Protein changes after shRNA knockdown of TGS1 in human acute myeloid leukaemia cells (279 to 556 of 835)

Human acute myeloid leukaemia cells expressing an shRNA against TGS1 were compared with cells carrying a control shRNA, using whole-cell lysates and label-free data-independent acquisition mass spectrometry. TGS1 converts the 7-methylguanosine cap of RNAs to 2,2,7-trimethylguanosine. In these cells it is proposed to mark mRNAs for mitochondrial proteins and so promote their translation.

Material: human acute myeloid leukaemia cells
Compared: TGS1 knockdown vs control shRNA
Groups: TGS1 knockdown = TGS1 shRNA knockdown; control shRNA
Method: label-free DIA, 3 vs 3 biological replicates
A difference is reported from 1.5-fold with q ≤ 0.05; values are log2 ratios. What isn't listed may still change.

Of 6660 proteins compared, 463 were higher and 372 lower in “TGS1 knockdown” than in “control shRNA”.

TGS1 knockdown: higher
PTPRC (Receptor-type tyrosine-protein phosphatase C): +1.0, q=7e-05; PIP5K1C (Phosphatidylinositol 4-phosphate 5-kinase type-1 gamma): +1.0, q=4e-05; PTK2 (Focal adhesion kinase 1): +1.0, q=9e-05; HMGB2 (High mobility group protein B2): +1.0, q=0.001; CCDC71L (Coiled-coil domain-containing protein 71L): +1.0, q=0.001; LYN (Tyrosine-protein kinase Lyn): +0.9, q=1e-05; CPEB3 (Cytoplasmic polyadenylation element-binding protein 3): +0.9, q=0.0001; ITGA6 (Integrin alpha-6): +0.9, q=0.0002; DNAAF9 (Dynein axonemal assembly factor 9): +0.9, q=0.002; THOC5 (THO complex subunit 5): +0.9, q=0.001; H1-0 (Histone H1.0): +0.9, q=0.0007; TXNIP (Thioredoxin-interacting protein): +0.9, q=0.0001; H1-4/H1-2 (Histone H1.4): +0.9, q=9e-05; PAG1 (Phosphoprotein associated with glycosphingolipid-enriched microdomains 1): +0.9, q=0.0002; ACAP2 (Arf-GAP with coiled-coil, ANK repeat and PH domain-containing protein 2): +0.9, q=6e-05; TAB2 (TGF-beta-activated kinase 1 and MAP3K7-binding protein 2): +0.9, q=0.0002; H1-5 (Histone H1.5): +0.9, q=0.0001; C6orf62 (Uncharacterized protein C6orf62): +0.9, q=0.0001; STK17B (Serine/threonine-protein kinase 17B): +0.9, q=8e-05; HLTF (Helicase-like transcription factor): +0.9, q=0.0001; RAPGEF2 (Rap guanine nucleotide exchange factor 2): +0.9, q=5e-05; NAMPT (Nicotinamide phosphoribosyltransferase): +0.9, q=4e-05; LRP1 (Prolow-density lipoprotein receptor-related protein 1): +0.9, q=4e-05; LGALS3BP (Galectin-3-binding protein): +0.9, q=7e-05; PARP9 (Protein mono-ADP-ribosyltransferase PARP9): +0.9, q=7e-05; TYK2 (Non-receptor tyrosine-protein kinase TYK2): +0.9, q=6e-05; COG3 (Conserved oligomeric Golgi complex subunit 3): +0.9, q=0.002; ASMTL (Probable bifunctional dTTP/UTP pyrophosphatase/methyltransferase protein): +0.9, q=4e-05; NHEJ1 (Non-homologous end-joining factor 1): +0.9, q=0.02; TEC (Tyrosine-protein kinase Tec): +0.9, q=4e-05.
PPP4R1 (Serine/threonine-protein phosphatase 4 regulatory subunit 1): +0.9, q=2e-05; LAT (Linker for activation of T-cells family member 1): +0.9, q=0.0001; DUSP23 (Dual specificity protein phosphatase 23): +0.9, q=2e-05; GUF1 (Translation factor GUF1, mitochondrial): +0.9, q=3e-05; PHAF1 (Phagosome assembly factor 1): +0.9, q=0.0004; MX2 (Interferon-induced GTP-binding protein Mx2): +0.9, q=0.0002; PALM (Paralemmin-1): +0.9, q=0.0007; LMO7 (LIM domain only protein 7): +0.9, q=8e-05; DNAJB4 (DnaJ homolog subfamily B member 4): +0.9, q=0.0002; LASP1 (LIM and SH3 domain protein 1): +0.9, q=0.001; ABCD3 (ATP-binding cassette sub-family D member 3): +0.9, q=0.0001; DTX3L (E3 ubiquitin-protein ligase DTX3L): +0.9, q=6e-05; RGL2 (Ral guanine nucleotide dissociation stimulator-like 2): +0.9, q=0.0002; HSH2D (Hematopoietic SH2 domain-containing protein): +0.9, q=0.0005; CCDC124 (Coiled-coil domain-containing protein 124): +0.9, q=0.001; RBM47 (RNA-binding protein 47): +0.9, q=0.0001; FNDC3A (Fibronectin type-III domain-containing protein 3A): +0.9, q=0.0002; SPATS2L (SPATS2-like protein): +0.9, q=0.0002; ZNF141 (Zinc finger protein 141): +0.8, q=0.01; SLC4A2 (Anion exchange protein 2): +0.8, q=3e-05; THAP12 (52 kDa repressor of the inhibitor of the protein kinase): +0.8, q=0.003; TSC22D2 (TSC22 domain family protein 2): +0.8, q=0.0007; ANXA1 (Annexin A1): +0.8, q=0.0001; SUPT4H1 (Transcription elongation factor SPT4): +0.8, q=0.001; RGS12 (Regulator of G-protein signaling 12): +0.8, q=0.006; TRIP12 (E3 ubiquitin-protein ligase TRIP12): +0.8, q=0.0003; PSD3 (PH and SEC7 domain-containing protein 3): +0.8, q=0.0002; MTCH1 (Mitochondrial carrier homolog 1): +0.8, q=0.006; ANPEP (Aminopeptidase N): +0.8, q=0.0002; TNFAIP2 (Tumor necrosis factor alpha-induced protein 2): +0.8, q=0.0001.
MVP (Major vault protein): +0.8, q=2e-05; AGPAT1 (1-acyl-sn-glycerol-3-phosphate acyltransferase alpha): +0.8, q=0.0001; SOWAHC (Ankyrin repeat domain-containing protein SOWAHC): +0.8, q=9e-05; CDKAL1 (Threonylcarbamoyladenosine tRNA methylthiotransferase): +0.8, q=2e-05; PRCC (Proline-rich protein PRCC): +0.8, q=0.005; ARHGEF17 (Rho guanine nucleotide exchange factor 17): +0.8, q=0.0007; THOC2 (THO complex subunit 2): +0.8, q=0.003; ADARB1 (Double-stranded RNA-specific editase 1): +0.8, q=0.004; VAT1L (Synaptic vesicle membrane protein VAT-1 homolog-like): +0.8, q=0.0002; C19orf53 (Leydig cell tumor 10 kDa protein homolog): +0.8, q=0.001; ITGAL (Integrin alpha-L): +0.8, q=6e-05; CHMP5 (Charged multivesicular body protein 5): +0.8, q=0.001; MYH10 (Myosin-10): +0.8, q=0.001; SPRY2 (Protein sprouty homolog 2): +0.8, q=0.0004; DEPTOR (DEP domain-containing mTOR-interacting protein): +0.8, q=0.001; CTNND1 (Catenin delta-1): +0.8, q=4e-05; UBE2L6 (Ubiquitin/ISG15-conjugating enzyme E2 L6): +0.8, q=4e-05; ELOA (Elongin-A): +0.8, q=0.0002; THOC1 (THO complex subunit 1): +0.8, q=0.001; HMGCR (3-hydroxy-3-methylglutaryl-coenzyme A reductase): +0.8, q=0.0007; IL3RA (Interleukin-3 receptor subunit alpha): +0.8, q=0.002; LPIN3 (Phosphatidate phosphatase LPIN3): +0.8, q=0.0005; RASA1 (Ras GTPase-activating protein 1): +0.8, q=0.0001; FEZ2 (Fasciculation and elongation protein zeta-2): +0.8, q=0.0006; PREX1 (Phosphatidylinositol 3,4,5-trisphosphate-dependent Rac exchanger 1 protein): +0.8, q=6e-05; ANKIB1 (Ankyrin repeat and IBR domain-containing protein 1): +0.8, q=0.0001; RAI14 (Ankycorbin): +0.8, q=0.0008; ZNF331 (Zinc finger protein 331): +0.8, q=0.002; RC3H2 (Roquin-2): +0.8, q=0.002; RASAL3 (RAS protein activator like-3): +0.8, q=5e-05.
RIC1 (Guanine nucleotide exchange factor subunit RIC1): +0.8, q=0.04; TMEM87B (Transmembrane protein 87B): +0.8, q=0.002; RBFOX2 (RNA binding protein fox-1 homolog 2): +0.8, q=0.0003; ENG (Endoglin): +0.8, q=0.0002; PDS5B (Sister chromatid cohesion protein PDS5 homolog B): +0.8, q=0.002; OAS2 (2'-5'-oligoadenylate synthase 2): +0.8, q=0.0005; FADS3 (Fatty acid desaturase 3): +0.8, q=0.0009; KCTD12 (BTB/POZ domain-containing protein KCTD12): +0.8, q=9e-05; CCDC50 (Coiled-coil domain-containing protein 50): +0.8, q=0.002; IFIT5 (Interferon-induced protein with tetratricopeptide repeats 5): +0.8, q=8e-05; KCTD16 (BTB/POZ domain-containing protein KCTD16): +0.8, q=0.002; PTPN14 (Tyrosine-protein phosphatase non-receptor type 14): +0.8, q=0.001; PTGFRN (Prostaglandin F2 receptor negative regulator): +0.8, q=9e-05; SVIL (Supervillin): +0.8, q=0.0007; CHD8 (Chromodomain-helicase-DNA-binding protein 8): +0.8, q=0.005; IL1RAP (Interleukin-1 receptor accessory protein): +0.8, q=0.0001; VARS1 (Valine--tRNA ligase): +0.8, q=8e-05; SLC37A2 (Glucose-6-phosphate exchanger SLC37A2): +0.8, q=0.0002; PPP1R18 (Phostensin): +0.8, q=0.0005; FSCN1 (Fascin): +0.7, q=0.0002; C1orf198 (Uncharacterized protein C1orf198): +0.7, q=0.0005; CBR3 (Carbonyl reductase [NADPH] 3): +0.7, q=0.0001; THOC6 (THO complex subunit 6): +0.7, q=0.002; APOL2 (Apolipoprotein L2): +0.7, q=0.0003; EPHB4 (Ephrin type-B receptor 4): +0.7, q=0.001; GABARAPL1 (Gamma-aminobutyric acid receptor-associated protein-like 1): +0.7, q=0.0004; MYL12B/MYL12A (Myosin regulatory light chain 12B): +0.7, q=0.002; CFL2 (Cofilin-2): +0.7, q=6e-05; NR1H2/NR1H3 (Oxysterols receptor LXR-beta): +0.7, q=0.02; UBE3B (Ubiquitin-protein ligase E3B): +0.7, q=0.0004.
ZNF852 (Zinc finger protein 852): +0.7, q=0.04; ABL2 (Tyrosine-protein kinase ABL2): +0.7, q=0.0001; JCAD (Junctional cadherin 5-associated protein): +0.7, q=0.002; R3HDM4 (R3H domain-containing protein 4): +0.7, q=0.008; GBP7/GBP4 (Guanylate-binding protein 7): +0.7, q=0.0006; PARP10 (Protein mono-ADP-ribosyltransferase PARP10): +0.7, q=4e-05; REXO1 (RNA exonuclease 1 homolog): +0.7, q=0.001; GAS7 (Growth arrest-specific protein 7): +0.7, q=0.006; OSCAR (Osteoclast-associated immunoglobulin-like receptor): +0.7, q=0.004; DOCK10 (Dedicator of cytokinesis protein 10): +0.7, q=0.0002; C9orf78 (Splicing factor C9orf78): +0.7, q=0.002; STARD9 (StAR-related lipid transfer protein 9): +0.7, q=0.0005; SQLE (Squalene monooxygenase): +0.7, q=0.0006; MAP2K4 (Dual specificity mitogen-activated protein kinase kinase 4): +0.7, q=0.0003; RIT1 (GTP-binding protein Rit1): +0.7, q=0.0003; VASH1 (Tubulinyl-Tyr carboxypeptidase 1): +0.7, q=0.002; PRKCA (Protein kinase C alpha type): +0.7, q=7e-05; SNX14 (Sorting nexin-14): +0.7, q=0.0004; GPC1 (Glypican-1): +0.7, q=0.0004.

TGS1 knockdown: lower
ATP5PB (ATP synthase peripheral stalk subunit b, mitochondrial): -0.9, q=0.0008; EPC1 (Enhancer of polycomb homolog 1): -0.9, q=0.007; ATP5F1A (ATP synthase F(1) complex subunit alpha, mitochondrial): -0.8, q=0.001; RGS18 (Regulator of G-protein signaling 18): -0.8, q=0.0001; COX6C (Cytochrome c oxidase subunit 6C): -0.8, q=0.001; MRPL46 (Large ribosomal subunit protein mL46): -0.8, q=0.0002; HMMR (Hyaluronan mediated motility receptor): -0.8, q=7e-05; GATAD2A (Transcriptional repressor p66-alpha): -0.8, q=4e-05; GRB2 (Growth factor receptor-bound protein 2): -0.8, q=0.0001; MT-ATP6 (ATP synthase F(0) complex subunit a): -0.8, q=0.0005; CHMP6 (Charged multivesicular body protein 6): -0.8, q=2e-05; TTC19 (Tetratricopeptide repeat protein 19, mitochondrial): -0.8, q=0.0001; OTUD6B (Deubiquitinase OTUD6B): -0.8, q=6e-05; IDH2 (Isocitrate dehydrogenase [NADP], mitochondrial): -0.8, q=0.0002; SLC17A5 (Sialin): -0.8, q=0.0007; PPFIA2 (Liprin-alpha-2): -0.8, q=8e-05; CHST10 (Carbohydrate sulfotransferase 10): -0.8, q=0.0001; SDCBP (Syntenin-1): -0.8, q=4e-05; PNPO (Pyridoxine-5'-phosphate oxidase): -0.8, q=0.0001; UQCC4 (Ubiquinol-cytochrome c reductase complex assembly factor 4): -0.8, q=0.0004; CNDP2 (Cytosolic non-specific dipeptidase): -0.8, q=0.0003; DNAJC1 (DnaJ homolog subfamily C member 1): -0.8, q=0.002; COL18A1 (Collagen alpha-1(XVIII) chain): -0.8, q=0.0005; BSDC1 (BSD domain-containing protein 1): -0.8, q=0.002; SLC66A2 (Solute carrier family 66 member 2): -0.8, q=0.02; CYB5R4 (Cytochrome b5 reductase 4): -0.8, q=0.0002; AIF1 (Allograft inflammatory factor 1): -0.8, q=3e-05; TESC (Calcineurin B homologous protein 3): -0.8, q=0.0002.
MVD (Diphosphomevalonate decarboxylase): -0.8, q=0.0001; AMDHD2 (N-acetylglucosamine-6-phosphate deacetylase): -0.8, q=0.0002; NDUFB1 (NADH dehydrogenase [ubiquinone] 1 beta subcomplex subunit 1): -0.8, q=0.0006; PLPBP (Pyridoxal phosphate homeostasis protein): -0.8, q=0.0002; SRSF9 (Serine/arginine-rich splicing factor 9): -0.8, q=0.002; SCAMP3 (Secretory carrier-associated membrane protein 3): -0.8, q=7e-05; CELF1 (CUGBP Elav-like family member 1): -0.8, q=9e-05; SURF1 (Surfeit locus protein 1): -0.8, q=0.0001; ATP5MF (ATP synthase F(0) complex subunit f, mitochondrial): -0.8, q=0.0002; TMED3 (Transmembrane emp24 domain-containing protein 3): -0.8, q=7e-05; MRPL40 (Large ribosomal subunit protein mL40): -0.8, q=0.0008; HMGCS1 (Hydroxymethylglutaryl-CoA synthase, cytoplasmic): -0.8, q=0.0001; ME2 (NAD-dependent malic enzyme, mitochondrial): -0.8, q=5e-05; TIMM10 (Mitochondrial import inner membrane translocase subunit Tim10): -0.8, q=0.008; CHAC2 (Glutathione-specific gamma-glutamylcyclotransferase 2): -0.8, q=0.0001; CD37 (Leukocyte antigen CD37): -0.8, q=0.004; OCLN (Occludin): -0.8, q=0.0001; NEFH (Neurofilament heavy polypeptide): -0.8, q=0.04; STT3B (Dolichyl-diphosphooligosaccharide--protein glycosyltransferase subunit STT3B): -0.8, q=0.0001; DDOST (Dolichyl-diphosphooligosaccharide--protein glycosyltransferase 48 kDa subunit): -0.8, q=0.0002; MRRF (Ribosome-recycling factor, mitochondrial): -0.8, q=0.0002; CRTAP (Cartilage-associated protein): -0.8, q=8e-05; UQCC1 (Ubiquinol-cytochrome c reductase complex assembly factor 1): -0.8, q=0.0002; TMED7 (Transmembrane emp24 domain-containing protein 7): -0.8, q=0.0001; MRPL49 (Large ribosomal subunit protein mL49): -0.8, q=0.0002; CHCHD3 (MICOS complex subunit MIC19): -0.8, q=0.0001; NMNAT3 (Nicotinamide/nicotinic acid mononucleotide adenylyltransferase 3): -0.8, q=8e-05; BDH2 (Dehydrogenase/reductase SDR family member 6): -0.8, q=7e-05.
PLD6 (Mitochondrial cardiolipin hydrolase): -0.8, q=0.002; SEC63 (Translocation protein SEC63 homolog): -0.8, q=5e-05; YWHAB (14-3-3 protein beta/alpha): -0.8, q=0.0002; MPC2 (Mitochondrial pyruvate carrier 2): -0.8, q=0.0005; TIMMDC1 (Complex I assembly factor TIMMDC1, mitochondrial): -0.8, q=0.0007; CLNS1A (Methylosome subunit pICln): -0.8, q=0.0001; NT5DC3 (5'-nucleotidase domain-containing protein 3): -0.8, q=7e-05; UQCRFS1 (Cytochrome b-c1 complex subunit Rieske, mitochondrial): -0.8, q=0.0001; MED4 (Mediator of RNA polymerase II transcription subunit 4): -0.7, q=0.0008; ALAD (Delta-aminolevulinic acid dehydratase): -0.7, q=0.0003; LCLAT1 (Lysocardiolipin acyltransferase 1): -0.7, q=0.0005; MRPL53 (Large ribosomal subunit protein mL53): -0.7, q=0.0003; UQCR10 (Cytochrome b-c1 complex subunit 9): -0.7, q=0.0001; GPANK1 (G patch domain and ankyrin repeat-containing protein 1): -0.7, q=0.003; MRAS (Ras-related protein M-Ras): -0.7, q=0.0002; TXNDC5 (Thioredoxin domain-containing protein 5): -0.7, q=0.0002; COX4I1 (Cytochrome c oxidase subunit 4 isoform 1, mitochondrial): -0.7, q=0.0002; HELLS (Lymphoid-specific helicase): -0.7, q=0.0003; NDUFA8 (NADH dehydrogenase [ubiquinone] 1 alpha subcomplex subunit 8): -0.7, q=0.0006; UBE2T (Ubiquitin-conjugating enzyme E2 T): -0.7, q=0.0003; NME4 (Nucleoside diphosphate kinase, mitochondrial): -0.7, q=0.001; MPC1 (Mitochondrial pyruvate carrier 1): -0.7, q=0.005; MCRIP2 (MAPK regulated corepressor interacting protein 2): -0.7, q=0.002; NDUFA4 (Cytochrome c oxidase subunit NDUFA4): -0.7, q=4e-05; B4GALT5 (Beta-1,4-galactosyltransferase 5): -0.7, q=0.001; PM20D2 (Xaa-Arg dipeptidase): -0.7, q=0.0003; FAM241A (Uncharacterized protein FAM241A): -0.7, q=0.003; SLC16A7 (Monocarboxylate transporter 2): -0.7, q=0.002.
DNAJC15 (DnaJ homolog subfamily C member 15): -0.7, q=0.003; MTX2 (Metaxin-2): -0.7, q=0.0008; NOP53 (Ribosome biogenesis protein NOP53): -0.7, q=0.0002; NDUFB7 (NADH dehydrogenase [ubiquinone] 1 beta subcomplex subunit 7): -0.7, q=0.0003; TATDN1 (Deoxyribonuclease TATDN1): -0.7, q=0.0002; PARD3 (Partitioning defective 3 homolog): -0.7, q=0.0002; RBKS (Ribokinase): -0.7, q=0.0002; HDDC2 (5'-deoxynucleotidase HDDC2): -0.7, q=0.0001; RNF214 (RING finger protein 214): -0.7, q=0.0001; MRPL39 (Large ribosomal subunit protein mL39): -0.7, q=0.0003; CTSG (Cathepsin G): -0.7, q=0.0005; SLC25A3 (Solute carrier family 25 member 3): -0.7, q=0.0007; UXS1 (UDP-glucuronic acid decarboxylase 1): -0.7, q=0.0005; SLC38A5 (Sodium-coupled neutral amino acid transporter 5): -0.7, q=0.0006; GTF2F1 (General transcription factor IIF subunit 1): -0.7, q=0.002; GADD45GIP1 (Large ribosomal subunit protein mL64): -0.7, q=0.0005; WRN (Bifunctional 3'-5' exonuclease/ATP-dependent helicase WRN): -0.7, q=0.0004; TPP1 (Tripeptidyl-peptidase 1): -0.7, q=0.0001; NAXE (NAD(P)H-hydrate epimerase): -0.7, q=0.0002; SLC25A10 (Mitochondrial dicarboxylate carrier): -0.7, q=0.001; PLEC (Plectin): -0.7, q=0.02; ERGIC1 (Endoplasmic reticulum-Golgi intermediate compartment protein 1): -0.7, q=0.0003; IRS2 (Insulin receptor substrate 2): -0.7, q=0.0001; FAHD2A (Oxaloacetate tautomerase FAHD2A, mitochondrial): -0.7, q=0.0002; NDUFAF8 (NADH dehydrogenase [ubiquinone] 1 alpha subcomplex assembly factor 8): -0.7, q=0.0002; NUDT6 (Nucleoside diphosphate-linked moiety X motif 6): -0.7, q=0.0002; NDUFB4 (NADH dehydrogenase [ubiquinone] 1 beta subcomplex subunit 4): -0.7, q=0.0004; GMFB (Glia maturation factor beta): -0.7, q=0.0002.
COX7A2L (Cytochrome c oxidase subunit 7A2-like, mitochondrial): -0.7, q=0.0005; PLTP (Phospholipid transfer protein): -0.7, q=0.001; SLC31A1 (High affinity copper uptake protein 1): -0.7, q=0.005; RDH13 (Retinol dehydrogenase 13): -0.7, q=0.001; DBI (Acyl-CoA-binding protein): -0.7, q=0.0002; TUB (Tubby protein homolog): -0.7, q=0.002; IMMT (MICOS complex subunit MIC60): -0.7, q=0.0004; MTA1 (Metastasis-associated protein MTA1): -0.7, q=0.0001; TTC39C (Tetratricopeptide repeat protein 39C): -0.7, q=0.0001; STAU1 (Double-stranded RNA-binding protein Staufen homolog 1): -0.7, q=0.001; FAM3A (Protein FAM3A): -0.7, q=0.0004; NDUFS6 (NADH dehydrogenase [ubiquinone] iron-sulfur protein 6, mitochondrial): -0.7, q=0.001; HMOX2 (Heme oxygenase 2): -0.7, q=0.0002; SLIRP (SRA stem-loop-interacting RNA-binding protein, mitochondrial): -0.7, q=0.0004; VMA22 (Vacuolar ATPase assembly protein VMA22): -0.7, q=0.0004; RTRAF (RNA transcription, translation and transport factor protein): -0.7, q=0.0004; GNAI1 (Guanine nucleotide-binding protein G(i) subunit alpha-1): -0.7, q=9e-05; RMND1 (Required for meiotic nuclear division protein 1 homolog): -0.7, q=0.0006; PDK3 ([Pyruvate dehydrogenase (acetyl-transferring)] kinase isozyme 3, mitochondrial): -0.7, q=0.0002; TRAPPC6A (Trafficking protein particle complex subunit 6A): -0.7, q=0.0001; NDUFA10 (NADH dehydrogenase [ubiquinone] 1 alpha subcomplex subunit 10, mitochondrial): -0.7, q=0.008; APIP (Methylthioribulose-1-phosphate dehydratase): -0.7, q=0.002; MRPL11 (Large ribosomal subunit protein uL11m): -0.7, q=0.001; SLC25A36 (Solute carrier family 25 member 36): -0.7, q=0.006; GGA3 (ADP-ribosylation factor-binding protein GGA3): -0.7, q=0.0002; NDUFB3 (NADH dehydrogenase [ubiquinone] 1 beta subcomplex subunit 3): -0.7, q=0.0004; NUDT11 (Diphosphoinositol polyphosphate phosphohydrolase 3-beta): -0.7, q=0.0008.